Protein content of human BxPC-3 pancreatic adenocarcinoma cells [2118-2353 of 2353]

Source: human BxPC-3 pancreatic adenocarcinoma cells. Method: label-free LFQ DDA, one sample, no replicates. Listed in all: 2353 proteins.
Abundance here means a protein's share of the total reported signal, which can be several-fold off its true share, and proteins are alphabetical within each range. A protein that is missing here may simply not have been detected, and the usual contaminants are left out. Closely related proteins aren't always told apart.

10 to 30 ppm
{"symbol": "ACOX1", "description": "Peroxisomal acyl-coenzyme A oxidase 1"}
{"symbol": "AFAP1L2", "description": "Actin filament-associated protein 1-like 2"}
{"symbol": "AKAP8", "description": "A-kinase anchor protein 8"}
{"symbol": "AKT1", "description": "RAC-alpha serine/threonine-protein kinase"}
{"symbol": "ANKRD17", "description": "Ankyrin repeat domain-containing protein 17"}
{"symbol": "ANLN", "description": "Anillin"}
{"symbol": "APP", "description": "Amyloid-beta precursor protein"}
{"symbol": "ARFGEF2", "description": "Brefeldin A-inhibited guanine nucleotide-exchange protein 2"}
{"symbol": "ASS1", "description": "Argininosuccinate synthase"}
{"symbol": "AUP1", "description": "Lipid droplet-regulating VLDL assembly factor AUP1"}
{"symbol": "AURKA", "description": "Aurora kinase A"}
{"symbol": "CAMSAP2", "description": "Calmodulin-regulated spectrin-associated protein 2"}
{"symbol": "CDC16", "description": "Cell division cycle protein 16 homolog"}
{"symbol": "CDKAL1", "description": "Threonylcarbamoyladenosine tRNA methylthiotransferase"}
{"symbol": "CGGBP1", "description": "CGG triplet repeat-binding protein 1"}
{"symbol": "CLIP2", "description": "CAP-Gly domain-containing linker protein 2"}
{"symbol": "CLPTM1", "description": "Putative lipid scramblase CLPTM1"}
{"symbol": "COPS8", "description": "COP9 signalosome complex subunit 8"}
{"symbol": "CORO1A", "description": "Coronin-1A"}
{"symbol": "CPSF3", "description": "Cleavage and polyadenylation specificity factor subunit 3"}
{"symbol": "CTCF", "description": "Transcriptional repressor CTCF"}
{"symbol": "CWC22", "description": "Pre-mRNA-splicing factor CWC22 homolog"}
{"symbol": "DAG1", "description": "Dystroglycan 1"}
{"symbol": "DCUN1D5", "description": "DCN1-like protein 5"}
{"symbol": "DERA", "description": "Deoxyribose-phosphate aldolase"}
{"symbol": "DHPS", "description": "Deoxyhypusine synthase"}
{"symbol": "DNAJB4", "description": "DnaJ homolog subfamily B member 4"}
{"symbol": "DNAJB6", "description": "DnaJ homolog subfamily B member 6"}
{"symbol": "DNAJC10", "description": "DnaJ homolog subfamily C member 10"}
{"symbol": "DST", "description": "Dystonin"}
{"symbol": "DUS3L", "description": "tRNA-dihydrouridine(47) synthase [NAD(P)(+)]-like"}
{"symbol": "EEA1", "description": "Early endosome antigen 1"}
{"symbol": "EFL1", "description": "Elongation factor-like GTPase 1"}
{"symbol": "EIF4G3", "description": "Eukaryotic translation initiation factor 4 gamma 3"}
{"symbol": "EPS15L1", "description": "Epidermal growth factor receptor substrate 15-like 1"}
{"symbol": "ERBIN", "description": "Erbin"}
{"symbol": "ESF1", "description": "ESF1 homolog"}
{"symbol": "EXOSC1", "description": "Exosome complex component CSL4"}
{"symbol": "FAM136A", "description": "Protein FAM136A"}
{"symbol": "FANCI", "description": "Fanconi anemia group I protein"}
{"symbol": "GBF1", "description": "Golgi-specific brefeldin A-resistance guanine nucleotide exchange factor 1"}
{"symbol": "GCSH", "description": "Glycine cleavage system H protein, mitochondrial"}
{"symbol": "GLMN", "description": "Glomulin"}
{"symbol": "GMPPA", "description": "Mannose-1-phosphate guanylyltransferase regulatory subunit alpha"}
{"symbol": "GNA11", "description": "Guanine nucleotide-binding protein subunit alpha-11"}
{"symbol": "GOLGA5", "description": "Golgin subfamily A member 5"}
{"symbol": "GPX4", "description": "Phospholipid hydroperoxide glutathione peroxidase GPX4"}
{"symbol": "GSK3B", "description": "Glycogen synthase kinase-3 beta"}
{"symbol": "GTF2E1", "description": "General transcription factor IIE subunit 1"}
{"symbol": "GTPBP1", "description": "GTP-binding protein 1"}
{"symbol": "IDI1", "description": "Isopentenyl-diphosphate Delta-isomerase 1"}
{"symbol": "IFNGR1", "description": "Interferon gamma receptor 1"}
{"symbol": "IPO11", "description": "Importin-11"}
{"symbol": "ITPK1", "description": "Inositol-tetrakisphosphate 1-kinase"}
{"symbol": "ITPR3", "description": "Inositol 1,4,5-trisphosphate-gated calcium channel ITPR3"}
{"symbol": "KLC2", "description": "Kinesin light chain 2"}
{"symbol": "KRI1", "description": "Protein KRI1 homolog"}
{"symbol": "LAMTOR2", "description": "Ragulator complex protein LAMTOR2"}
{"symbol": "LGMN", "description": "Legumain"}
{"symbol": "LIG3", "description": "DNA ligase 3"}
{"symbol": "LRRC8C", "description": "Volume-regulated anion channel subunit LRRC8C"}
{"symbol": "LYAR", "description": "Cell growth-regulating nucleolar protein"}
{"symbol": "LYPLAL1", "description": "Lysophospholipase-like protein 1"}
{"symbol": "MAP7D1", "description": "MAP7 domain-containing protein 1"}
{"symbol": "MAX", "description": "Protein max"}
{"symbol": "MAZ", "description": "Myc-associated zinc finger protein"}
{"symbol": "MBD2", "description": "Methyl-CpG-binding domain protein 2"}
{"symbol": "MEPCE", "description": "7SK snRNA methylphosphate capping enzyme"}
{"symbol": "MME", "description": "Neprilysin"}
{"symbol": "MPZL1", "description": "Myelin protein zero-like protein 1"}
{"symbol": "MRPL13", "description": "Large ribosomal subunit protein uL13m"}
{"symbol": "MRPL14", "description": "Large ribosomal subunit protein uL14m"}
{"symbol": "MRPL2", "description": "Large ribosomal subunit protein uL2m"}
{"symbol": "MRPL28", "description": "Large ribosomal subunit protein bL28m"}
{"symbol": "MRPL54", "description": "Large ribosomal subunit protein mL54"}
{"symbol": "MRPS25", "description": "Small ribosomal subunit protein mS25"}
{"symbol": "MRPS26", "description": "Small ribosomal subunit protein mS26"}
{"symbol": "MSH6", "description": "DNA mismatch repair protein Msh6"}
{"symbol": "NACC1", "description": "Nucleus accumbens-associated protein 1"}
{"symbol": "NCK1", "description": "SH2/SH3 adapter protein NCK1"}
{"symbol": "NDUFA7", "description": "NADH dehydrogenase [ubiquinone] 1 alpha subcomplex subunit 7"}
{"symbol": "NDUFAF4", "description": "NADH dehydrogenase [ubiquinone] 1 alpha subcomplex assembly factor 4"}
{"symbol": "NELFB", "description": "Negative elongation factor B"}
{"symbol": "NEMF", "description": "Ribosome quality control complex subunit NEMF"}
{"symbol": "NFXL1", "description": "NF-X1-type zinc finger protein NFXL1"}
{"symbol": "NR3C1", "description": "Glucocorticoid receptor"}
{"symbol": "NSA2", "description": "Ribosome biogenesis protein NSA2 homolog"}
{"symbol": "OGA", "description": "Protein O-GlcNAcase"}
{"symbol": "PCID2", "description": "PCI domain-containing protein 2"}
{"symbol": "PDCL3", "description": "Phosducin-like protein 3"}
{"symbol": "PI4K2A", "description": "Phosphatidylinositol 4-kinase type 2-alpha"}
{"symbol": "PIGK", "description": "GPI-anchor transamidase"}
{"symbol": "PIH1D1", "description": "PIH1 domain-containing protein 1"}
{"symbol": "PITRM1", "description": "Presequence protease, mitochondrial"}
{"symbol": "PLEKHA5", "description": "Pleckstrin homology domain-containing family A member 5"}
{"symbol": "PLXNA1", "description": "Plexin-A1"}
{"symbol": "POLR1D", "description": "DNA-directed RNA polymerases I and III subunit RPAC2"}
{"symbol": "PPFIA1", "description": "Liprin-alpha-1"}
{"symbol": "PPID", "description": "Peptidyl-prolyl cis-trans isomerase D"}
{"symbol": "PPP1R2/PPP1R2B", "description": "Protein phosphatase inhibitor 2"}
{"symbol": "PPP2R5E", "description": "Serine/threonine-protein phosphatase 2A 56 kDa regulatory subunit epsilon isoform"}
{"symbol": "PRCP", "description": "Lysosomal Pro-X carboxypeptidase"}
{"symbol": "PRP4K", "description": "Serine/threonine-protein kinase PRP4 homolog"}
{"symbol": "PRPSAP2", "description": "Phosphoribosyl pyrophosphate synthase-associated protein 2"}
{"symbol": "PSMG2", "description": "Proteasome assembly chaperone 2"}
{"symbol": "PTK2B", "description": "Protein-tyrosine kinase 2-beta"}
{"symbol": "PUM1", "description": "Pumilio homolog 1"}
{"symbol": "PWP1", "description": "Periodic tryptophan protein 1 homolog"}
{"symbol": "RAB8A", "description": "Ras-related protein Rab-8A"}
{"symbol": "RBM27", "description": "RNA-binding protein 27"}
{"symbol": "RHOT2", "description": "Mitochondrial Rho GTPase 2"}
{"symbol": "RIN1", "description": "Ras and Rab interactor 1"}
{"symbol": "RNASEH2B", "description": "Ribonuclease H2 subunit B"}
{"symbol": "RNF2", "description": "E3 ubiquitin-protein ligase RING2"}
{"symbol": "RPAP1", "description": "RNA polymerase II-associated protein 1"}
{"symbol": "RPAP3", "description": "RNA polymerase II-associated protein 3"}
{"symbol": "RSU1", "description": "Ras suppressor protein 1"}
{"symbol": "RTCA", "description": "RNA 3'-terminal phosphate cyclase"}
{"symbol": "SAFB2", "description": "Scaffold attachment factor B2"}
{"symbol": "SDF2", "description": "Stromal cell-derived factor 2"}
{"symbol": "SHTN1", "description": "Shootin-1"}
{"symbol": "SLC25A4", "description": "ADP/ATP translocase 1"}
{"symbol": "SLC27A4", "description": "Long-chain fatty acid transport protein 4"}
{"symbol": "SLC35B2", "description": "Adenosine 3'-phospho 5'-phosphosulfate transporter 1"}
{"symbol": "SLC9A1", "description": "Sodium/hydrogen exchanger 1"}
{"symbol": "SLFN5", "description": "Schlafen family member 5"}
{"symbol": "SMARCD2", "description": "SWI/SNF-related matrix-associated actin-dependent regulator of chromatin subfamily D member 2"}
{"symbol": "SNX4", "description": "Sorting nexin-4"}
{"symbol": "SNX9", "description": "Sorting nexin-9"}
{"symbol": "SOWAHC", "description": "Ankyrin repeat domain-containing protein SOWAHC"}
{"symbol": "SPATS2", "description": "Spermatogenesis-associated serine-rich protein 2"}
{"symbol": "SPC24", "description": "Kinetochore protein Spc24"}
{"symbol": "SPIN1", "description": "Spindlin-1"}
{"symbol": "STRN4", "description": "Striatin-4"}
{"symbol": "STX16", "description": "Syntaxin-16"}
{"symbol": "STX5", "description": "Syntaxin-5"}
{"symbol": "STXBP3", "description": "Syntaxin-binding protein 3"}
{"symbol": "TAOK3", "description": "Serine/threonine-protein kinase TAO3"}
{"symbol": "TAPBP", "description": "Tapasin"}
{"symbol": "THOC2", "description": "THO complex subunit 2"}
{"symbol": "TNFAIP3", "description": "Tumor necrosis factor alpha-induced protein 3"}
{"symbol": "TNPO2", "description": "Transportin-2"}
{"symbol": "TP53", "description": "Cellular tumor antigen p53"}
{"symbol": "TTF2", "description": "Transcription termination factor 2"}
{"symbol": "UBE3A", "description": "Ubiquitin-protein ligase E3A"}
{"symbol": "UBR5", "description": "E3 ubiquitin-protein ligase UBR5"}
{"symbol": "UBR7", "description": "Putative E3 ubiquitin-protein ligase UBR7"}
{"symbol": "USP8", "description": "Ubiquitin carboxyl-terminal hydrolase 8"}
{"symbol": "VPS4A", "description": "Vacuolar protein sorting-associated protein 4A"}
{"symbol": "WDR26", "description": "WD repeat-containing protein 26"}
{"symbol": "XRN1", "description": "5'-3' exoribonuclease 1"}
{"symbol": "YTHDC1", "description": "YTH domain-containing protein 1"}
{"symbol": "ZC3H18", "description": "Zinc finger CCCH domain-containing protein 18"}
{"symbol": "ZFP91", "description": "E3 ubiquitin-protein ligase ZFP91"}

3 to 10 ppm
{"gene_name": "ABCC1", "protein": "Multidrug resistance-associated protein 1"}
{"gene_name": "ARAP1", "protein": "Arf-GAP with Rho-GAP domain, ANK repeat and PH domain-containing protein 1"}
{"gene_name": "ARIH2", "protein": "E3 ubiquitin-protein ligase ARIH2"}
{"gene_name": "ARL6IP4", "protein": "ADP-ribosylation factor-like protein 6-interacting protein 4"}
{"gene_name": "ATP6V1D", "protein": "V-type proton ATPase subunit D"}
{"gene_name": "BCL2L13", "protein": "Bcl-2-like protein 13"}
{"gene_name": "BYSL", "protein": "Bystin"}
{"gene_name": "C12orf57", "protein": "Protein C10"}
{"gene_name": "CERT1", "protein": "Ceramide transfer protein"}
{"gene_name": "COMMD9", "protein": "COMM domain-containing protein 9"}
{"gene_name": "CXADR", "protein": "Coxsackievirus and adenovirus receptor"}
{"gene_name": "CYP2S1", "protein": "Cytochrome P450 2S1"}
{"gene_name": "DHRS1", "protein": "Dehydrogenase/reductase SDR family member 1"}
{"gene_name": "DMAC2", "protein": "Distal membrane-arm assembly complex protein 2"}
{"gene_name": "DOHH", "protein": "Deoxyhypusine hydroxylase"}
{"gene_name": "E9PPU0", "protein": ""}
{"gene_name": "EEF2K", "protein": "Eukaryotic elongation factor 2 kinase"}
{"gene_name": "FDFT1", "protein": "Squalene synthase"}
{"gene_name": "FOSL1", "protein": "Fos-related antigen 1"}
{"gene_name": "FUCA1", "protein": "Tissue alpha-L-fucosidase"}
{"gene_name": "FXN", "protein": "Frataxin, mitochondrial"}
{"gene_name": "GOSR2", "protein": "Golgi SNAP receptor complex member 2"}
{"gene_name": "GRHL2", "protein": "Grainyhead-like protein 2 homolog"}
{"gene_name": "GRK2/GRK3", "protein": "Beta-adrenergic receptor kinase 1"}
{"gene_name": "GSDMD", "protein": "Gasdermin-D"}
{"gene_name": "HDHD2", "protein": "Haloacid dehalogenase-like hydrolase domain-containing protein 2"}
{"gene_name": "HS2ST1", "protein": "Heparan sulfate 2-O-sulfotransferase 1"}
{"gene_name": "ID1", "protein": "DNA-binding protein inhibitor ID-1"}
{"gene_name": "INTS13", "protein": "Integrator complex subunit 13"}
{"gene_name": "LANCL2", "protein": "LanC-like protein 2"}
{"gene_name": "MAN1B1", "protein": "Endoplasmic reticulum mannosyl-oligosaccharide 1,2-alpha-mannosidase"}
{"gene_name": "MED25", "protein": "Mediator of RNA polymerase II transcription subunit 25"}
{"gene_name": "METTL1", "protein": "tRNA (guanine-N(7)-)-methyltransferase"}
{"gene_name": "MGAT2", "protein": "Alpha-1,6-mannosyl-glycoprotein 2-beta-N-acetylglucosaminyltransferase"}
{"gene_name": "MIB1", "protein": "E3 ubiquitin-protein ligase MIB1"}
{"gene_name": "MOCOS", "protein": "Molybdenum cofactor sulfurase"}
{"gene_name": "MOCS2", "protein": "Molybdopterin synthase sulfur carrier subunit"}
{"gene_name": "MTCH1", "protein": "Mitochondrial carrier homolog 1"}
{"gene_name": "NR2F2/NR2F1", "protein": "COUP transcription factor 2"}
{"gene_name": "NUP188", "protein": "Nucleoporin NUP188"}
{"gene_name": "PACS1", "protein": "Phosphofurin acidic cluster sorting protein 1"}
{"gene_name": "PARD3", "protein": "Partitioning defective 3 homolog"}
{"gene_name": "PHF3", "protein": "PHD finger protein 3"}
{"gene_name": "PHKG2", "protein": "Phosphorylase b kinase gamma catalytic chain, liver/testis isoform"}
{"gene_name": "POGZ", "protein": "Pogo transposable element with ZNF domain"}
{"gene_name": "RAB5B", "protein": "Ras-related protein Rab-5B"}
{"gene_name": "RALGAPB", "protein": "Ral GTPase-activating protein subunit beta"}
{"gene_name": "RBFOX2/RBFOX1", "protein": "RNA binding protein fox-1 homolog 2"}
{"gene_name": "RELCH", "protein": "RAB11-binding protein RELCH"}
{"gene_name": "RFC1", "protein": "Replication factor C subunit 1"}
{"gene_name": "RNASEH2C", "protein": "Ribonuclease H2 subunit C"}
{"gene_name": "RPP25", "protein": "Ribonuclease P protein subunit p25"}
{"gene_name": "SGPP1", "protein": "Sphingosine-1-phosphate phosphatase 1"}
{"gene_name": "SLC38A1", "protein": "Sodium-coupled neutral amino acid symporter 1"}
{"gene_name": "SRSF4", "protein": "Serine/arginine-rich splicing factor 4"}
{"gene_name": "TMEM40", "protein": "Transmembrane protein 40"}
{"gene_name": "TNS3", "protein": "Tensin-3"}
{"gene_name": "TOP2B", "protein": "DNA topoisomerase 2-beta"}
{"gene_name": "TPRKB", "protein": "EKC/KEOPS complex subunit TPRKB"}
{"gene_name": "TRABD", "protein": "TraB domain-containing protein"}
{"gene_name": "TRIM26", "protein": "Tripartite motif-containing protein 26"}
{"gene_name": "TRIM32", "protein": "E3 ubiquitin-protein ligase TRIM32"}
{"gene_name": "UBR1", "protein": "E3 ubiquitin-protein ligase UBR1"}
{"gene_name": "UPF2", "protein": "Regulator of nonsense transcripts 2"}
{"gene_name": "USP3", "protein": "Ubiquitin carboxyl-terminal hydrolase 3"}
{"gene_name": "USP36", "protein": "Ubiquitin carboxyl-terminal hydrolase 36"}
{"gene_name": "VPS52", "protein": "Vacuolar protein sorting-associated protein 52 homolog"}
{"gene_name": "WAPL", "protein": "Wings apart-like protein homolog"}
{"gene_name": "YTHDF1", "protein": "YTH domain-containing family protein 1"}

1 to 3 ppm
{"gene": "COL7A1", "description": "Collagen alpha-1(VII) chain"}
{"gene": "DOCK6", "description": "Dedicator of cytokinesis protein 6"}
{"gene": "INIP", "description": "SOSS complex subunit C"}
{"gene": "INTS2", "description": "Integrator complex subunit 2"}
{"gene": "MDN1", "description": "Midasin"}
{"gene": "MIER1", "description": "Mesoderm induction early response protein 1"}
{"gene": "NISCH", "description": "Nischarin"}
{"gene": "NVL", "description": "Nuclear valosin-containing protein-like"}
{"gene": "SIX4", "description": "Homeobox protein SIX4"}
{"gene": "SNX18", "description": "Sorting nexin-18"}
{"gene": "TOX4", "description": "TOX high mobility group box family member 4"}
{"gene": "TSPAN3", "description": "Tetraspanin-3"}
{"gene": "TUT7", "description": "Terminal uridylyltransferase 7"}